Title: Arabidopsis thaliana XPO1 – Protein EXPORTIN 1A

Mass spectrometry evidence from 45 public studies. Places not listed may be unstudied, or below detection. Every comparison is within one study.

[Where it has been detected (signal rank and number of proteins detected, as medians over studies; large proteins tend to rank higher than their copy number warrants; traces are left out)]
• leaf epidermis (Arabidopsis thaliana with Fusarium graminearum); rank 430 of 3600 (1 study)
• leaf epidermis; rank 600 of 3700 (1 study)
• cultured cells; rank 690 of 3500 (3 studies, 620 to 1700)
• seed; rank 820 of 4400 (2 studies, 600 to 1000)
• cell suspension culture; rank 960 of 4800 (1 study)
• root; rank 1300 of 5700 (6 studies, 720 to 2400)
• whole plant; rank 1300 of 4600 (5 studies, 950 to 5900)
• dry seed; rank 1300 of 2800 (1 study)
• seedling; rank 1900 of 4300 (13 studies, middle half 1200 to 2100)
• rosette; rank 1800 of 3800 (3 studies, 1600 to 2000)
• mature pollen; rank 1900 of 3700 (1 study)
• shoot; rank 2100 of 4400 (5 studies, 1600 to 2500)
• leaf; rank 2000 of 3200 (6 studies, 1600 to 2500)

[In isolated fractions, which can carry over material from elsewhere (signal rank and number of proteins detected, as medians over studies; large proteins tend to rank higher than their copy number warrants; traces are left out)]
• seed, polysomes; rank 410 of 6400 (1 study)
• cell suspension culture, soluble fraction; rank 980 of 6000 (1 study)
• chloroplasts; rank 790 of 3700 (1 study)
• seed, monosomes; rank 1100 of 6300 (1 study)

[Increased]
• seeds of Arabidopsis thaliana accession Col-0; imbibed (48 h) vs freshly harvested seeds, polysomal fraction: 3.8-fold (n=3)
• seeds of Arabidopsis thaliana accession Cvi-0; imbibed (48 h) vs after-ripened seeds, monosomal fraction: 4.6-fold (n=3)

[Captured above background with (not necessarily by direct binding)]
• GFP-trap pull-downs from nuclei of Arabidopsis thaliana shoot tissue; CHR4 pull-down vs YFP alone: 5.5-fold (n=3)